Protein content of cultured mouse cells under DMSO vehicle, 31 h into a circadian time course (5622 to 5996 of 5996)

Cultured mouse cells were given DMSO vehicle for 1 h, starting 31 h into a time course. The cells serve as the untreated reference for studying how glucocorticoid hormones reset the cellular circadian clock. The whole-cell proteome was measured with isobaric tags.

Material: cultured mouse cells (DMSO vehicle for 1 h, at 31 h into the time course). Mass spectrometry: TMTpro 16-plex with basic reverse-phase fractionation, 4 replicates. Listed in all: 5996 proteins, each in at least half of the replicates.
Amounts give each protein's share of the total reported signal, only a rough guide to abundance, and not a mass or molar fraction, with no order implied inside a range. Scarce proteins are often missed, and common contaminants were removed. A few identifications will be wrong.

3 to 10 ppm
• Abhd2 – Monoacylglycerol lipase ABHD2
• Ahdc1 – Transcription factor Gibbin
• Aldob – Fructose-bisphosphate aldolase B
• Alg12 – Dol-P-Man:Man(7)GlcNAc(2)-PP-Dol alpha-1,6-mannosyltransferase
• Ank2 – Ankyrin-2
• Ankrd11 – Ankyrin repeat domain-containing protein 11
• Ankrd13a – Ankyrin repeat domain-containing protein 13A
• Arhgap42 – Rho GTPase-activating protein 42
• Armcx1 – Armadillo repeat-containing X-linked protein 1
• Atxn3 – Ataxin-3
• Bcar3 – Breast cancer anti-estrogen resistance protein 3 homolog
• Bckdk – Branched-chain alpha-ketoacid dehydrogenase kinase
• Bud31 – Protein BUD31 homolog
• C1galt1 – Glycoprotein-N-acetylgalactosamine 3-beta-galactosyltransferase 1
• Cbr4 – 3-oxoacyl-[acyl-carrier-protein] reductase
• Cdk5rap2 – CDK5 regulatory subunit-associated protein 2
• Cfap20 – Cilia- and flagella-associated protein 20
• Ciao3 – Cytosolic iron-sulfur assembly component 3
• Cks2 – Cyclin-dependent kinases regulatory subunit 2
• Clasrp – CLK4-associating serine/arginine rich protein
• Crlf3 – Cytokine receptor-like factor 3
• Dad1 – Dolichyl-diphosphooligosaccharide--protein glycosyltransferase subunit DAD1
• Dcun1d3 – DCN1-like protein 3
• Ddx52 – Probable ATP-dependent RNA helicase DDX52
• Dnaja4 – DnaJ homolog subfamily A member 4
• Dnajc30 – DnaJ homolog subfamily C member 30, mitochondrial
• Dnm1 – Dynamin-1
• Edem2 – ER degradation-enhancing alpha-mannosidase-like protein 2
• Elp6 – Elongator complex protein 6
• Ep300 – Histone acetyltransferase p300
• Extl2 – Exostosin-like 2
• Fgf2 – Fibroblast growth factor 2
• Flvcr1 – Choline/ethanolamine transporter FLVCR1
• Gab2 – GRB2-associated-binding protein 2
• Gde1 – Glycerophosphodiester phosphodiesterase 1
• Get4 – Golgi to ER traffic protein 4 homolog
• Gfod2 – Glucose-fructose oxidoreductase domain-containing protein 2
• Ggt5 – Glutathione hydrolase 5 proenzyme
• Gm45871 – Predicted gene 45871
• Gm5478 – Predicted pseudogene 5478
• Gpat4 – Glycerol-3-phosphate acyltransferase 4
• Gpr180 – Integral membrane protein GPR180
• Gprc5b – G-protein coupled receptor family C group 5 member B
• Grb14 – Growth factor receptor-bound protein 14
• Gria3 – Glutamate receptor 3
• Hdac5 – Histone deacetylase 5
• Hddc2 – 5'-deoxynucleotidase HDDC2
• Herc1 – HECT-type E3 ubiquitin transferase
• Hlcs – Biotin--protein ligase
• Htra1 – Serine protease HTRA1
• Ifi207 – Interferon activated gene 207
• Ift88 – Intraflagellar transport protein 88 homolog
• Kif13a – Kinesin-like protein KIF13A
• Kif1b – Kinesin-like protein KIF1B
• Kmt2d – Histone-lysine N-methyltransferase 2D
• Lig1 – DNA ligase 1
• Lrch4 – Leucine-rich repeat and calponin homology domain-containing protein 4
• Lrrc14 – Leucine-rich repeat-containing protein 14
• Lrsam1 – E3 ubiquitin-protein ligase LRSAM1
• Lyn – Tyrosine-protein kinase Lyn
• Map2k7 – Dual specificity mitogen-activated protein kinase kinase 7
• Megf6 – Multiple epidermal growth factor-like domains protein 6
• Men1 – Menin
• Mfsd1 – Lysosomal dipeptide transporter MFSD1
• Mgat4a – Alpha-1,3-mannosyl-glycoprotein 4-beta-N-acetylglucosaminyltransferase A
• Mid1ip1 – Mid1-interacting protein 1
• Mkln1 – Muskelin
• Mlf2 – Myeloid leukemia factor 2
• Mllt3 – Protein AF-9
• Mrpl18 – Large ribosomal subunit protein uL18m
• Mrpl32 – Large ribosomal subunit protein bL32m
• Msrb2 – Methionine-R-sulfoxide reductase B2, mitochondrial
• Myl6b – Myosin light chain 6B
• Ncs1 – Neuronal calcium sensor 1
• Ngf – Beta-nerve growth factor
• Nr2c2ap – Nuclear receptor 2C2-associated protein
• Nsrp1 – Nuclear speckle splicing regulatory protein 1
• Nt5dc1 – 5'-nucleotidase domain-containing protein 1
• Nudt8 – Mitochondrial coenzyme A diphosphatase NUDT8
• Orc4 – Origin recognition complex subunit 4
• Pabir1 – P2R1A-PPP2R2A-interacting phosphatase regulator 1
• Pcgf2 – Polycomb group RING finger protein 2
• Pdgfra – Platelet-derived growth factor receptor alpha
• Pex6 – Peroxisomal ATPase PEX6
• Pgam2 – Phosphoglycerate mutase 2
• Phkb – Phosphorylase b kinase regulatory subunit beta
• Pigu – GPI-anchor transamidase component PIGU
• Plin2 – Perilipin-2
• Pola1 – DNA polymerase alpha catalytic subunit
• Pold1 – DNA polymerase delta catalytic subunit
• Ppie – Peptidyl-prolyl cis-trans isomerase E
• Prkab1 – 5'-AMP-activated protein kinase subunit beta-1
• Psen2 – Presenilin-2
• Psmg3 – Proteasome assembly chaperone 3
• Ptpn21 – Tyrosine-protein phosphatase non-receptor type 21
• Q8BN57 – Protein C3orf33 homolog
• Rab4a – Ras-related protein Rab-4A
• Rad1 – Cell cycle checkpoint protein RAD1
• Rarg – Retinoic acid receptor gamma
• Rbfa – Putative ribosome-binding factor A, mitochondrial
• Rbmx – RNA-binding motif protein, X chromosome
• Rere – Arginine-glutamic acid dipeptide repeats protein
• Rogdi – Protein rogdi homolog
• Rtn4ip1 – NAD(P)H oxidoreductase RTN4IP1, mitochondrial
• Sec61a2 – Protein transport protein Sec61 subunit alpha isoform 2
• Slc25a30 – Kidney mitochondrial carrier protein 1
• Slc4a1ap – Solute carrier family 4 (anion exchanger), member 1, adaptor protein
• Smarcal1 – SWI/SNF-related matrix-associated actin-dependent regulator of chromatin subfamily A-like protein 1
• Snf8 – Vacuolar-sorting protein SNF8
• Spag7 – Sperm-associated antigen 7
• Ssbp2 – Single-stranded DNA-binding protein 2
• Stard7 – StAR-related lipid transfer protein 7, mitochondrial
• Syngr2 – Synaptogyrin-2
• Taf3 – Transcription initiation factor TFIID subunit 3
• Taok2 – Serine/threonine-protein kinase TAO2
• Tep1 – Telomerase protein component 1
• Tex2 – Testis-expressed protein 2
• Tmem151a – Transmembrane protein 151A
• Tmem186 – Transmembrane protein 186
• Tmod2 – Tropomodulin-2
• Tnfaip2 – Tumor necrosis factor alpha-induced protein 2
• Trim21 – E3 ubiquitin-protein ligase TRIM21
• Ube2e2 – Ubiquitin-conjugating enzyme E2 E2
• Urgcp – Up-regulator of cell proliferation
• Usf1 – Upstream stimulatory factor 1
• Usp33 – Ubiquitin carboxyl-terminal hydrolase 33
• Usp40 – Ubiquitin carboxyl-terminal hydrolase 40
• Usp46 – Ubiquitin carboxyl-terminal hydrolase 46
• Utp25 – U3 small nucleolar RNA-associated protein 25 homolog
• Vps13d – Vacuolar protein sorting 13D
• Vrk3 – Serine/threonine-protein kinase VRK3
• Wwox – WW domain-containing oxidoreductase
• Xxylt1 – Xyloside xylosyltransferase 1
• Ypel5 – Protein yippee-like 5
• Ythdc2 – 3'-5' RNA helicase YTHDC2
• Zdhhc13 – Palmitoyltransferase ZDHHC13
• Zfp57 – Zinc finger protein 57
• Zfyve27 – Protrudin
• Znf148 – Zinc finger protein 148
• Znf260 – Zinc finger protein 260

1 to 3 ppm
• 2610008E11Rik – RIKEN cDNA 2610008E11 gene
• Aar2 – Protein AAR2 homolog
• Abca7 – ATP-binding cassette sub-family A member 7
• Abi2 – Abl interactor 2
• Adamts2 – A disintegrin and metalloproteinase with thrombospondin motifs 2
• Akap11 – A kinase anchor protein 11
• Alas1 – 5-aminolevulinate synthase, non-specific, mitochondrial
• Alcam – CD166 antigen
• Aldh1a2 – Retinal dehydrogenase 2
• Ambra1 – Activating molecule in BECN1-regulated autophagy protein 1
• Ankrd50 – Ankyrin repeat domain 50
• Ap5m1 – AP-5 complex subunit mu-1
• Apba3 – Amyloid-beta A4 precursor protein-binding family A member 3
• Arl6ip4 – ADP-ribosylation factor-like protein 6-interacting protein 4
• Atp8a1 – Phospholipid-transporting ATPase IA
• Atp8b2 – Phospholipid-transporting ATPase ID
• Atp8b4 – Phospholipid-transporting ATPase
• Atpsckmt – ATP synthase subunit C lysine N-methyltransferase
• Atrn – Attractin
• B4galt4 – Beta-1,4-galactosyltransferase 4
• Bcl2l1 – Bcl-2-like protein 1
• Bclaf3 – BCLAF1 and THRAP3 family member 3
• Ca13 – Carbonic anhydrase 13
• Cadm4 – Cell adhesion molecule 4
• Casp4 – Caspase-4
• Casp9 – Caspase-9
• Ccdc12 – Coiled-coil domain-containing protein 12
• Ccdc43 – Coiled-coil domain-containing protein 43
• Cntnap1 – Contactin-associated protein 1
• Coq4 – Ubiquinone biosynthesis protein COQ4 homolog, mitochondrial
• Coq5 – 2-methoxy-6-polyprenyl-1,4-benzoquinol methylase, mitochondrial
• Csnk1g1 – Casein kinase I isoform gamma-1
• Csnk1g3 – Casein kinase I isoform gamma-3
• Ctnna2 – Catenin alpha-2
• Ctsc – Dipeptidyl peptidase 1
• Cuedc1 – CUE domain-containing protein 1
• Cwc25 – Pre-mRNA-splicing factor CWC25 homolog
• Cwf19l2 – CWF19-like protein 2
• Cyth1 – Cytohesin-1
• Dennd4a – DENN domain containing 4A
• Dhrs7b – Dehydrogenase/reductase SDR family member 7B
• Dhrsx – Polyprenol dehydrogenase
• Dlg5 – Disks large homolog 5
• Dmxl2 – DmX-like protein 2
• Dop1b – Protein DOP1B
• Echdc2 – Enoyl-CoA hydratase domain-containing protein 2, mitochondrial
• Eef1akmt1 – EEF1A lysine methyltransferase 1
• Ell – RNA polymerase II elongation factor ELL
• Endog – Endonuclease G, mitochondrial
• Fam120b – Constitutive coactivator of peroxisome proliferator-activated receptor gamma
• Fra10ac1 – Protein FRA10AC1 homolog
• Frg1 – Protein FRG1
• Gata6 – Transcription factor GATA-6
• Ggh – Gamma-glutamyl hydrolase
• Glce – D-glucuronyl C5-epimerase
• Gli3 – Transcriptional activator GLI3
• Gpsm1 – G-protein-signaling modulator 1
• Gpt – Alanine aminotransferase 1
• Grk6 – G protein-coupled receptor kinase 6
• Gtf2a2 – Transcription initiation factor IIA subunit 2
• Gucy1b1 – Guanylate cyclase soluble subunit beta-1
• Hecw2 – E3 ubiquitin-protein ligase HECW2
• Homer1 – Homer protein homolog 1
• Igfbp3 – Insulin-like growth factor-binding protein 3
• Iglon5 – IgLON family member 5
• Ints12 – Integrator complex subunit 12
• Ip6k1 – Inositol hexakisphosphate kinase 1
• Islr – Immunoglobulin superfamily containing leucine-rich repeat protein
• Kdm4a – Lysine-specific demethylase 4A
• Klhl26 – Kelch-like protein 26
• Kmt2a – Histone-lysine N-methyltransferase 2A
• Ksr1 – Kinase suppressor of Ras 1
• Lage3 – EKC/KEOPS complex subunit Lage3
• Letmd1 – LETM1 domain-containing protein 1
• Lipe – Hormone-sensitive lipase
• Lpcat4 – Lysophospholipid acyltransferase LPCAT4
• Lrrk1 – Leucine-rich repeat serine/threonine-protein kinase 1
• Lsm14b – Protein LSM14 homolog B
• Lsm4 – U6 snRNA-associated Sm-like protein LSm4
• Ly9 – T-lymphocyte surface antigen Ly-9
• Lyplal1 – Lysophospholipase-like protein 1
• Maip1 – m-AAA protease-interacting protein 1, mitochondrial
• Mak16 – Protein MAK16 homolog
• Map2k6 – Dual specificity mitogen-activated protein kinase kinase 6
• Map3k3 – Mitogen-activated protein kinase kinase kinase 3
• Mark4 – MAP/microtubule affinity-regulating kinase 4
• Mboat1 – Membrane-bound glycerophospholipid O-acyltransferase 1
• Meaf6 – Chromatin modification-related protein MEAF6
• Med13 – Mediator of RNA polymerase II transcription subunit 13
• Mga – MAX gene-associated protein
• Mgmt – Methylated-DNA--protein-cysteine methyltransferase
• Mrpl27 – Large ribosomal subunit protein bL27m
• Mrps34 – Small ribosomal subunit protein mS34
• Ms4a4d – Membrane-spanning 4-domains subfamily A member 4D
• Mtcl1 – Microtubule cross-linking factor 1
• Mvb12b – Multivesicular body subunit 12B
• Myh13 – Myosin, heavy polypeptide 13, skeletal muscle
• Myo19 – Unconventional myosin-XIX
• Myo9a – Unconventional myosin-IXa
• Mzt2 – Mitotic-spindle organizing protein 2
• Ncald – Neurocalcin-delta
• Nck2 – Cytoplasmic protein NCK2
• Ncstn – Nicastrin
• Nrf1 – Nuclear respiratory factor 1
• Nsun5 – 28S rRNA (cytosine-C(5))-methyltransferase
• Nt5c3b – 7-methylguanosine phosphate-specific 5'-nucleotidase
• Nudt16l1 – Tudor-interacting repair regulator protein
• Opcml – Opioid binding protein/cell adhesion molecule-like
• Pcbd2 – Pterin-4-alpha-carbinolamine dehydratase 2
• Pcbp3 – Poly(rC)-binding protein 3
• Pcbp4 – Poly(rC)-binding protein 4
• Pcdhb17 – Protocadherin beta 17
• Pdlim4 – PDZ and LIM domain protein 4
• Phf10 – PHD finger protein 10
• Pkp4 – Plakophilin-4
• Plpp2 – Phospholipid phosphatase 2
• Polk – DNA polymerase kappa
• Pphln1 – Periphilin-1
• Prkag2 – 5'-AMP-activated protein kinase subunit gamma-2
• Prkdc – DNA-dependent protein kinase catalytic subunit
• Prrx2 – Paired mesoderm homeobox protein 2
• Ptdss2 – Phosphatidylserine synthase 2
• Q5EBG8 – Uncharacterized protein C1orf50 homolog
• R3hcc1l – Coiled-coil domain-containing protein R3HCC1L
• Rab29 – Ras-related protein Rab-7L1
• Rabepk – Rab9 effector protein with kelch motifs
• Rassf2 – Ras association domain-containing protein 2
• Rc3h2 – Roquin-2
• Rchy1 – RING finger and CHY zinc finger domain-containing protein 1
• Rcor3 – REST corepressor 3
• Rex1bd – Required for excision 1-B domain-containing protein
• Rft1 – Man(5)GlcNAc(2)-PP-dolichol translocation protein RFT1
• Rgl2 – Ral guanine nucleotide dissociation stimulator-like 2
• Rhod – Rho-related GTP-binding protein RhoD
• Ric8a – Chaperone Ric-8A
• Rnf138 – E3 ubiquitin-protein ligase RNF138
• Rpf1 – Ribosome production factor 1
• Rxylt1 – Ribitol-5-phosphate xylosyltransferase 1
• Scyl3 – Protein-associating with the carboxyl-terminal domain of ezrin
• Setdb1 – Histone-lysine N-methyltransferase SETDB1
• Shisa2 – Protein shisa-2 homolog
• Siah1a – E3 ubiquitin-protein ligase SIAH1A
• Slc30a4 – Probable proton-coupled zinc antiporter SLC30A4
• Slc38a9 – Neutral amino acid transporter 9
• Smug1 – Single-strand selective monofunctional uracil DNA glycosylase
• Snx8 – Sorting nexin-8
• Sowahc – Ankyrin repeat domain-containing protein SOWAHC
• Spen – Msx2-interacting protein
• Spry4 – Protein sprouty homolog 4
• Spty2d1 – Protein SPT2 homolog
• Ssh3 – Protein phosphatase Slingshot homolog 3
• Stk11ip – Serine/threonine-protein kinase 11-interacting protein
• Stxbp6 – Syntaxin-binding protein 6
• Suco – SUN domain-containing ossification factor
• Surf1 – Surfeit locus protein 1
• Taf5l – TAF5-like RNA polymerase II p300/CBP-associated factor-associated factor 65 kDa subunit 5L
• Telo2 – Telomere length regulation protein TEL2 homolog
• Tent4b – Terminal nucleotidyltransferase 4B
• Tgfb3 – Transforming growth factor beta-3 proprotein
• Tgfbrap1 – Transforming growth factor-beta receptor-associated protein 1
• Thnsl1 – Threonine synthase-like 1
• Tmem135 – Transmembrane protein 135
• Tmem41a – Transmembrane protein 41A
• Tmem9 – Proton-transporting V-type ATPase complex assembly regulator TMEM9
• Tor1b – Torsin-1B
• Trim12c – Tripartite motif-containing 12C
• Tspan14 – Tetraspanin-14
• Ttc14 – Tetratricopeptide repeat protein 14
• Ttyh3 – Protein tweety homolog 3
• Tyk2 – Non-receptor tyrosine-protein kinase TYK2
• Ubac2 – Ubiquitin-associated domain-containing protein 2
• Ubxn2b – UBX domain-containing protein 2B
• Uimc1 – BRCA1-A complex subunit RAP80
• Usp12 – Ubiquitin carboxyl-terminal hydrolase 12
• Usp54 – Ubiquitin carboxyl-terminal hydrolase 54
• Vkorc1l1 – Vitamin K epoxide reductase complex subunit 1-like protein 1
• Wdfy2 – WD repeat and FYVE domain-containing protein 2
• Wdr4 – tRNA (guanine-N(7)-)-methyltransferase non-catalytic subunit WDR4
• Wtip – Wilms tumor protein 1-interacting protein
• Yrdc – Threonylcarbamoyl-AMP synthase
• Zer1 – Protein zer-1 homolog
• Zfp36l1 – mRNA decay activator protein ZFP36L1
• Zfp644 – Zinc finger protein 644
• Znf592 – Zinc finger protein 592

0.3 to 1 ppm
• Ajuba – LIM domain-containing protein ajuba
• Ap5b1 – AP-5 complex subunit beta-1
• Arhgef11 – Rho guanine nucleotide exchange factor 11
• Atp11b – Phospholipid-transporting ATPase IF
• Brd7 – Bromodomain-containing protein 7
• Brd9 – Bromodomain-containing protein 9
• Brwd1 – Bromodomain and WD repeat-containing protein 1
• Cebpd – CCAAT/enhancer-binding protein delta
• Cmip – C-Maf-inducing protein
• Coq7 – NADPH-dependent 3-demethoxyubiquinone 3-hydroxylase, mitochondrial
• Crocc – Rootletin
• Ctu1 – Cytoplasmic tRNA 2-thiolation protein 1
• Dock6 – Dedicator of cytokinesis protein 6
• Dpy30 – Protein dpy-30 homolog
• Ephb4 – Ephrin type-B receptor 4
• Ext1 – Exostosin-1
• Hps5 – BLOC-2 complex member HPS5
• Hps6 – BLOC-2 complex member HPS6
• Ikbke – Inhibitor of nuclear factor kappa-B kinase subunit epsilon
• Ints3 – Integrator complex subunit 3
• Isg20l2 – Interferon-stimulated 20 kDa exonuclease-like 2
• Katnal1 – Katanin p60 ATPase-containing subunit A-like 1
• Mapkapk3 – MAP kinase-activated protein kinase 3
• Med12 – Mediator of RNA polymerase II transcription subunit 12
• Mettl13 – eEF1A lysine and N-terminal methyltransferase
• Mrpl40 – Large ribosomal subunit protein mL40
• Mterf2 – Transcription termination factor 2, mitochondrial
• Nkap – NF-kappa-B-activating protein
• Npat – Protein NPAT
• Nrde2 – Nuclear exosome regulator NRDE2
• Plcd3 – 1-phosphatidylinositol 4,5-bisphosphate phosphodiesterase delta-3
• Pnkd – Probable thioesterase PNKD
• Polr2l – DNA-directed RNA polymerases I, II, and III subunit RPABC5
• Prkcz – Protein kinase C zeta type
• Ralgapa2 – Ral GTPase-activating protein subunit alpha-2
• Rbmx2 – RNA-binding motif protein, X-linked 2
• Sh2b1 – SH2B adapter protein 1
• Sipa1l2 – Signal-induced proliferation-associated 1-like protein 2
• Tanc2 – Protein TANC2
• Tbcc – Tubulin-specific chaperone C
• Timm29 – Mitochondrial import inner membrane translocase subunit Tim29
• Ubn2 – Ubinuclein-2
• Usf2 – Upstream stimulatory factor 2
• Usp31 – ubiquitinyl hydrolase 1
• Usp53 – Ubiquitin carboxyl-terminal hydrolase 53
• Zbtb1 – Zinc finger and BTB domain-containing protein 1
• Zfp292 – Zinc finger protein 292
• Zfp397 – Zinc finger protein 397

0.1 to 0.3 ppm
• Cc2d2a – Coiled-coil and C2 domain-containing protein 2A
• Dcp1b – mRNA-decapping enzyme 1B
• Prr12 – Proline-rich protein 12